SH2 domain-containing protein 1A (SH2D1A) in Homo sapiens

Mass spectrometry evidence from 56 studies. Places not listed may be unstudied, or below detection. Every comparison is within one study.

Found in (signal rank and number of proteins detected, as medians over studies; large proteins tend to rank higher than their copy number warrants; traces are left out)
- PEER cells | no. 380 of 3400 (1 study)
- thymus | no. 470 of 3100 (1 study)
- CCRF-CEM cells | no. 530 of 3600 (1 study)
- CD8+ T cell clones | no. 540 of 2800 (1 study)
- Jurkat cells | no. 860 of 5900 (18 studies, middle half 640 to 2000)
- HPB-ALL cells | no. 720 of 3200 (1 study)
- naive T cells | no. 1000 of 5400 (1 study)
- ALL-SIL cells | no. 790 of 3300 (1 study)
- memory T cells | no. 1100 of 5500 (1 study)
- SUP-T1 cells | no. 750 of 2700 (2 studies, 520 to 980)
- MOLT-16 cells | no. 840 of 3400 (1 study)
- KARPAS-45 cells | no. 860 of 3400 (1 study)
- umbilical cord blood | no. 710 of 2200 (1 study)
- P12-ICHIKAWA cells | no. 930 of 3300 (1 study)
- CD4+ CAR-T cells | no. 1200 of 5100 (1 study)
- CD4+CCR6+ T cells | no. 1400 of 5000 (1 study)
- activated CD4+ T cells | no. 1200 of 3400 (1 study)
- lymphoma cell lines | no. 2000 of 9100 (1 study)
- CD3+ T cells | no. 1200 of 3100 (1 study)
- T cells | no. 1400 of 4000 (5 studies, 710 to 1700)
- CD4+ T cells | no. 1600 of 5200 (4 studies, 790 to 4300)
- LOUCY cells | no. 1400 of 3600 (1 study)
- peripheral blood mononuclear cells | no. 1800 of 6300 (2 studies, 1400 to 2200)
- conventional CD4+ T cells | no. 1300 of 3000 (1 study)
- induced regulatory T cells | no. 1400 of 3500 (1 study)
- CD8+ T cells | no. 1300 of 2800 (2 studies, 680 to 1900)
- regulatory T cells | no. 1400 of 3100 (1 study)
- T-ALL cells | no. 1800 of 4800 (2 studies, 1300 to 2300)
- MOLT-4 cells | no. 2000 of 5600 (2 studies, 1600 to 2400)
- CD8+ CAR-T cells | no. 2200 of 6400 (1 study)
- Ramos cells | no. 2700 of 6600 (3 studies, 2200 to 3800)
- tonsil | no. 2700 of 5000 (1 study)
- spleen | no. 2200 of 3200 (1 study)
- peripheral blood leukocytes | no. 2800 of 4100 (1 study)
- leukemic stem/progenitor cells | no. 4300 of 7800 (1 study)
- MV4-11 cells | no. 4600 of 7400 (1 study)

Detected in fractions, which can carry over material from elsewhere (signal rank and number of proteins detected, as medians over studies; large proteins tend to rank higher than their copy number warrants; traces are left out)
- KE-37 cells, centrosomes | no. 700 of 3000 (1 study)

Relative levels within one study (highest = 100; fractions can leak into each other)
- BE-13 cells 100, CCRF-CEM cells 88, MOLT-14 cells 81, MOLT-17 cells 61, down to NALM-16 cells 5
- Jurkat cells 100
- H929 cells extracellular vesicles 100, U266 cells extracellular vesicles 18

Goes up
- human thymus tissue | type B3 thymoma vs type A thymoma | quantified only in thymoma B3 (n=5)

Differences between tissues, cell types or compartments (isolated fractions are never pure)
- FACS-sorted T cell populations from peripheral blood of healthy adult volunteers | MAIT cells vs non-MAIT CD3+ T cells | 1.9× higher (n=3)
- FACS-sorted T cell populations from peripheral blood of healthy adult volunteers | MAIT cells vs non-MAIT CD8+ T cells | 2.4× higher (n=3)
- Homo sapiens CD4+ T cells | nucleus vs cytosol, resting cells | 4.4× lower (n=3)
- Homo sapiens CD4+ T cells | membrane/organelle fraction vs cytosol, resting cells | 2.2× lower (n=3)
- extracellular vesicles from conditioned medium of human Jurkat cells | 30,000 g pellet vs 10,000 g pellet | 2.4× higher (n=3)
- extracellular vesicles from conditioned medium of human Jurkat cells | 100,000 g pellet vs 10,000 g pellet | 2.2× higher (n=3)